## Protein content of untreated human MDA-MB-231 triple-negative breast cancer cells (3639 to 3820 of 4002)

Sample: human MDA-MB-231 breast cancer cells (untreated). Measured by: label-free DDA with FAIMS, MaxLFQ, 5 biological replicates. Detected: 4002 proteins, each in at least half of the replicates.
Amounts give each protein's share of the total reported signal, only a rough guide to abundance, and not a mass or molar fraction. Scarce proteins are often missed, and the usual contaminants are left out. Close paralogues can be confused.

3639. LANCL2, LanC-like protein 2  12 ppm
3640. LYRM7, Complex III assembly factor LYRM7  12 ppm, detected in 3 of 5
3641. FBXO7, F-box only protein 7  12 ppm, detected in 4 of 5
3642. CPT2, Carnitine O-palmitoyltransferase 2, mitochondrial  12 ppm
3643. CDCA2, Cell division cycle-associated protein 2  12 ppm
3644. TPRG1L, Tumor protein p63-regulated gene 1-like protein  12 ppm, detected in 4 of 5
3645. MAN2B1, Lysosomal alpha-mannosidase  12 ppm, detected in 4 of 5
3646. TRAFD1, TRAF-type zinc finger domain-containing protein 1  12 ppm
3647. ARHGEF12, Rho guanine nucleotide exchange factor 12  12 ppm
3648. COG5, Conserved oligomeric Golgi complex subunit 5  12 ppm
3649. PARG, Poly(ADP-ribose) glycohydrolase  12 ppm
3650. GOLM1, Golgi membrane protein 1  12 ppm
3651. ANKRD50, Ankyrin repeat domain-containing protein 50  12 ppm
3652. MAIP1, m-AAA protease-interacting protein 1, mitochondrial  12 ppm, detected in 3 of 5
3653. ZC3H11A, Zinc finger CCCH domain-containing protein 11A  12 ppm, detected in 4 of 5
3654. DOCK1, Dedicator of cytokinesis protein 1  12 ppm
3655. RILPL1, RILP-like protein 1  12 ppm
3656. MED27, Mediator of RNA polymerase II transcription subunit 27  12 ppm
3657. KIF3A, Kinesin-like protein KIF3A  12 ppm
3658. HAX1, HCLS1-associated protein X-1  12 ppm, detected in 4 of 5
3659. PPP1R12C, Protein phosphatase 1 regulatory subunit 12C  12 ppm, detected in 4 of 5
3660. COG1, Conserved oligomeric Golgi complex subunit 1  12 ppm
3661. CMIP, C-Maf-inducing protein  12 ppm, detected in 4 of 5
3662. HDAC3, Histone deacetylase 3  12 ppm
3663. HEATR3, HEAT repeat-containing protein 3  12 ppm, detected in 3 of 5
3664. POLR3C, DNA-directed RNA polymerase III subunit RPC3  12 ppm, detected in 4 of 5
3665. MYO1E, Unconventional myosin-Ie  12 ppm
3666. DCAF1, DDB1- and CUL4-associated factor 1  12 ppm
3667. VPS18, Vacuolar protein sorting-associated protein 18 homolog  12 ppm
3668. NDUFA7, NADH dehydrogenase [ubiquinone] 1 alpha subcomplex subunit 7  12 ppm, detected in 3 of 5
3669. TOX4, TOX high mobility group box family member 4  12 ppm, detected in 3 of 5
3670. UGCG, Ceramide glucosyltransferase  12 ppm, detected in 3 of 5
3671. ZC3H7A, Zinc finger CCCH domain-containing protein 7A  12 ppm
3672. ABRAXAS2, BRISC complex subunit Abraxas 2  12 ppm
3673. TMCO6, Transmembrane and coiled-coil domain-containing protein 6  12 ppm, detected in 4 of 5
3674. HAUS6, HAUS augmin-like complex subunit 6  12 ppm, detected in 4 of 5
3675. DUS3L, tRNA-dihydrouridine(47) synthase [NAD(P)(+)]-like  12 ppm
3676. CCNH, Cyclin-H  12 ppm
3677. FDXR, NADPH:adrenodoxin oxidoreductase, mitochondrial  12 ppm, detected in 4 of 5
3678. RHOT1, Mitochondrial Rho GTPase 1  12 ppm
3679. FZD7, Frizzled-7  12 ppm, detected in 4 of 5
3680. CPVL, Probable serine carboxypeptidase CPVL  12 ppm
3681. BAZ2A, Bromodomain adjacent to zinc finger domain protein 2A  12 ppm, detected in 4 of 5
3682. RAB30, Ras-related protein Rab-30  12 ppm, detected in 4 of 5
3683. CMC1, COX assembly mitochondrial protein homolog  12 ppm, detected in 3 of 5
3684. PBXIP1, Pre-B-cell leukemia transcription factor-interacting protein 1  12 ppm, detected in 4 of 5
3685. DNAJC1, DnaJ homolog subfamily C member 1  12 ppm
3686. MTMR12, Myotubularin-related protein 12  12 ppm, detected in 4 of 5
3687. LRCH4, Leucine-rich repeat and calponin homology domain-containing protein 4  12 ppm
3688. RPTOR, Regulatory-associated protein of mTOR  12 ppm, detected in 4 of 5
3689. CHEK1, Serine/threonine-protein kinase Chk1  12 ppm
3690. MAX, Protein max  12 ppm, detected in 4 of 5
3691. MPDZ, Multiple PDZ domain protein  12 ppm, detected in 4 of 5
3692. BCL10, B-cell lymphoma/leukemia 10  12 ppm
3693. ZNF512B, Zinc finger protein 512B  12 ppm, detected in 4 of 5
3694. GGA1, ADP-ribosylation factor-binding protein GGA1  12 ppm, detected in 4 of 5
3695. ECT2, Protein ECT2  12 ppm, detected in 3 of 5
3696. UBQLN2, Ubiquilin-2  12 ppm, detected in 3 of 5
3697. HPSE, Heparanase  12 ppm, detected in 4 of 5
3698. CASP8, Caspase-8  12 ppm
3699. WDR33, pre-mRNA 3' end processing protein WDR33  12 ppm
3700. FBP1, Fructose-1,6-bisphosphatase 1  12 ppm
3701. PPP3CB, Serine/threonine-protein phosphatase 2B catalytic subunit beta isoform  11 ppm, detected in 4 of 5
3702. SPAG5, Sperm-associated antigen 5  11 ppm
3703. YTHDC2, 3'-5' RNA helicase YTHDC2  11 ppm
3704. ATP6V0A2, V-type proton ATPase 116 kDa subunit a 2  11 ppm, detected in 4 of 5
3705. RNF14, E3 ubiquitin-protein ligase RNF14  11 ppm, detected in 4 of 5
3706. ANO10, Anoctamin-10  11 ppm, detected in 4 of 5
3707. SMTN, Smoothelin  11 ppm
3708. ABHD16A, Phosphatidylserine lipase ABHD16A  11 ppm
3709. NCK1, SH2/SH3 adapter protein NCK1  11 ppm, detected in 4 of 5
3710. DPYD, Dihydropyrimidine dehydrogenase [NADP(+)]  11 ppm, detected in 3 of 5
3711. ACSS3, Acyl-CoA synthetase short-chain family member 3, mitochondrial  11 ppm, detected in 3 of 5
3712. GTPBP10, GTP-binding protein 10  11 ppm
3713. LIX1L, LIX1-like protein  11 ppm
3714. XPO4, Exportin-4  11 ppm
3715. TBC1D22A, TBC1 domain family member 22A  11 ppm
3716. ALG9, Alpha-1,2-mannosyltransferase ALG9  11 ppm
3717. SPTY2D1, Protein SPT2 homolog  11 ppm
3718. OTULIN, Ubiquitin thioesterase otulin  11 ppm, detected in 3 of 5
3719. YIF1A, Protein YIF1A  11 ppm, detected in 3 of 5
3720. MRPS6, Small ribosomal subunit protein bS6m  11 ppm, detected in 3 of 5
3721. PPP2R3A, Serine/threonine-protein phosphatase 2A regulatory subunit B'' subunit alpha  11 ppm
3722. KIF15, Kinesin-like protein KIF15  11 ppm
3723. TTK, Dual specificity protein kinase TTK  11 ppm
3724. PIK3C3, Phosphatidylinositol 3-kinase catalytic subunit type 3  11 ppm
3725. CCS, Copper chaperone for superoxide dismutase  11 ppm, detected in 3 of 5
3726. DHX37, Probable ATP-dependent RNA helicase DHX37  11 ppm
3727. SMG5, Nonsense-mediated mRNA decay factor SMG5  11 ppm, detected in 4 of 5
3728. POLR1B, DNA-directed RNA polymerase I subunit RPA2  11 ppm, detected in 3 of 5
3729. MGAT1, Alpha-1,3-mannosyl-glycoprotein 2-beta-N-acetylglucosaminyltransferase  11 ppm, detected in 4 of 5
3730. ETFDH, Electron transfer flavoprotein-ubiquinone oxidoreductase, mitochondrial  11 ppm, detected in 3 of 5
3731. RUFY2, RUN and FYVE domain-containing protein 2  11 ppm, detected in 4 of 5
3732. NSRP1, Nuclear speckle splicing regulatory protein 1  11 ppm
3733. GORAB, RAB6-interacting golgin  11 ppm, detected in 3 of 5
3734. LPCAT2, Lysophosphatidylcholine acyltransferase 2  11 ppm, detected in 4 of 5
3735. NOP9, Nucleolar protein 9  11 ppm, detected in 3 of 5
3736. TOP3A, DNA topoisomerase 3-alpha  11 ppm, detected in 4 of 5
3737. PRORP, Mitochondrial ribonuclease P catalytic subunit  11 ppm, detected in 4 of 5
3738. ANAPC2, Anaphase-promoting complex subunit 2  11 ppm, detected in 3 of 5
3739. SIL1, Nucleotide exchange factor SIL1  11 ppm
3740. YIPF6, Protein YIPF6  11 ppm, detected in 3 of 5
3741. CEP250, Centrosome-associated protein CEP250  11 ppm
3742. TNIP1, TNFAIP3-interacting protein 1  11 ppm
3743. ARIH1, E3 ubiquitin-protein ligase ARIH1  11 ppm, detected in 4 of 5
3744. REEP3, Receptor expression-enhancing protein 3  11 ppm, detected in 3 of 5
3745. COG6, Conserved oligomeric Golgi complex subunit 6  11 ppm, detected in 3 of 5
3746. GAK, Cyclin-G-associated kinase  11 ppm, detected in 3 of 5
3747. KIF1B, Kinesin-like protein KIF1B  11 ppm, detected in 4 of 5
3748. ATG7, Ubiquitin-like modifier-activating enzyme ATG7  11 ppm, detected in 4 of 5
3749. PTPRK, Receptor-type tyrosine-protein phosphatase kappa  11 ppm, detected in 4 of 5
3750. FBXO22, F-box only protein 22  11 ppm, detected in 4 of 5
3751. TACC3, Transforming acidic coiled-coil-containing protein 3  11 ppm
3752. PLEKHF1, Pleckstrin homology domain-containing family F member 1  11 ppm, detected in 3 of 5
3753. PEG10, Retrotransposon-derived protein PEG10  11 ppm, detected in 3 of 5
3754. CSNK1E, Casein kinase I isoform epsilon  11 ppm, detected in 4 of 5
3755. LSG1, Large subunit GTPase 1 homolog  11 ppm, detected in 4 of 5
3756. PPOX, Protoporphyrinogen oxidase  11 ppm, detected in 3 of 5
3757. TOR1A, Torsin-1A  11 ppm, detected in 3 of 5
3758. TBC1D10A, TBC1 domain family member 10A  11 ppm
3759. C9orf78, Splicing factor C9orf78  11 ppm, detected in 3 of 5
3760. PPIP5K2, Inositol hexakisphosphate and diphosphoinositol-pentakisphosphate kinase 2  11 ppm
3761. TRMT2A, tRNA (uracil-5-)-methyltransferase homolog A  11 ppm
3762. ZFYVE16, Zinc finger FYVE domain-containing protein 16  11 ppm
3763. ZFYVE1, Zinc finger FYVE domain-containing protein 1  11 ppm, detected in 4 of 5
3764. EPG5, Ectopic P granules protein 5 homolog  11 ppm
3765. MLLT1, Protein ENL  11 ppm, detected in 3 of 5
3766. EDEM3, ER degradation-enhancing alpha-mannosidase-like protein 3  11 ppm, detected in 4 of 5
3767. CD46, Membrane cofactor protein  10 ppm, detected in 3 of 5
3768. XRN1, 5'-3' exoribonuclease 1  10 ppm
3769. MYO19, Unconventional myosin-XIX  10 ppm, detected in 4 of 5
3770. NAA16, N-alpha-acetyltransferase 16, NatA auxiliary subunit  10 ppm
3771. NR2C2, Nuclear receptor subfamily 2 group C member 2  10 ppm
3772. SHCBP1, SHC SH2 domain-binding protein 1  10 ppm, detected in 3 of 5
3773. DAPK3, Death-associated protein kinase 3  10 ppm, detected in 3 of 5
3774. AKAP13, A-kinase anchor protein 13  10 ppm, detected in 4 of 5
3775. MPHOSPH6, M-phase phosphoprotein 6  10 ppm, detected in 4 of 5
3776. RBM6, RNA-binding protein 6  10 ppm
3777. APBB2, Amyloid beta precursor protein binding family B member 2  10 ppm, detected in 3 of 5
3778. ORC4, Origin recognition complex subunit 4  10 ppm
3779. RBM5, RNA-binding protein 5  10 ppm, detected in 4 of 5
3780. TYSND1, Peroxisomal leader peptide-processing protease  10 ppm
3781. GALT, Galactose-1-phosphate uridylyltransferase  10 ppm, detected in 3 of 5
3782. STX8, Syntaxin-8  10 ppm, detected in 3 of 5
3783. Mgu, Uroporphyrinogen-III synthase  10 ppm, detected in 3 of 5
3784. MBP, Myelin basic protein  10 ppm, detected in 3 of 5
3785. SIPA1L3, Signal-induced proliferation-associated 1-like protein 3  10 ppm, detected in 4 of 5
3786. PALS2, Protein PALS2  10 ppm, detected in 4 of 5
3787. CWC22, Pre-mRNA-splicing factor CWC22 homolog  10 ppm
3788. HEATR6, HEAT repeat-containing protein 6  10 ppm
3789. GEMIN2, Gem-associated protein 2  10 ppm, detected in 3 of 5
3790. GLT8D1, Glycosyltransferase 8 domain-containing protein 1  10 ppm, detected in 3 of 5
3791. TRIM38, E3 ubiquitin-protein ligase TRIM38  10 ppm
3792. MYEF2, Myelin expression factor 2  10 ppm, detected in 3 of 5
3793. ACAP2, Arf-GAP with coiled-coil, ANK repeat and PH domain-containing protein 2  10 ppm
3794. MDN1, Midasin  10 ppm
3795. PRPF18, Pre-mRNA-splicing factor 18  10 ppm, detected in 3 of 5
3796. SMAD4, Mothers against decapentaplegic homolog 4  10 ppm, detected in 3 of 5
3797. KIFAP3, Kinesin-associated protein 3  10 ppm
3798. CNPY4, Protein canopy homolog 4  9.9 ppm
3799. SPC25, Kinetochore protein Spc25  9.9 ppm, detected in 3 of 5
3800. CHD8, Chromodomain-helicase-DNA-binding protein 8  9.9 ppm, detected in 4 of 5
3801. RABGEF1, Rab5 GDP/GTP exchange factor  9.9 ppm, detected in 3 of 5
3802. SLFN13, Schlafen family member 13  9.8 ppm, detected in 4 of 5
3803. MTHFD2, Bifunctional methylenetetrahydrofolate dehydrogenase/cyclohydrolase, mitochondrial  9.8 ppm, detected in 3 of 5
3804. ANKRD52, Serine/threonine-protein phosphatase 6 regulatory ankyrin repeat subunit C  9.8 ppm, detected in 4 of 5
3805. HPS3, BLOC-2 complex member HPS3  9.8 ppm, detected in 3 of 5
3806. LPCAT3, Lysophospholipid acyltransferase 5  9.8 ppm, detected in 3 of 5
3807. KCTD14, BTB/POZ domain-containing protein KCTD14  9.8 ppm, detected in 3 of 5
3808. SPECC1, Cytospin-B  9.8 ppm, detected in 3 of 5
3809. SMAD5/SMAD1, Mothers against decapentaplegic homolog 5  9.8 ppm, detected in 3 of 5
3810. MIPEP, Mitochondrial intermediate peptidase  9.7 ppm
3811. TUBGCP4, Gamma-tubulin complex component 4  9.7 ppm, detected in 3 of 5
3812. VPS26B, Vacuolar protein sorting-associated protein 26B  9.7 ppm, detected in 3 of 5
3813. NKAP, NF-kappa-B-activating protein  9.7 ppm, detected in 4 of 5
3814. BDH1, D-beta-hydroxybutyrate dehydrogenase, mitochondrial  9.7 ppm, detected in 3 of 5
3815. TONSL, Tonsoku-like protein  9.6 ppm
3816. SELENOF, Selenoprotein F  9.6 ppm, detected in 3 of 5
3817. ACYP2, Acylphosphatase-2  9.6 ppm, detected in 3 of 5
3818. RNF25, E3 ubiquitin-protein ligase RNF25  9.6 ppm, detected in 3 of 5
3819. DUS2, tRNA-dihydrouridine(20) synthase [NAD(P)+]-like  9.5 ppm, detected in 4 of 5
3820. LRP10, Low-density lipoprotein receptor-related protein 10  9.5 ppm, detected in 3 of 5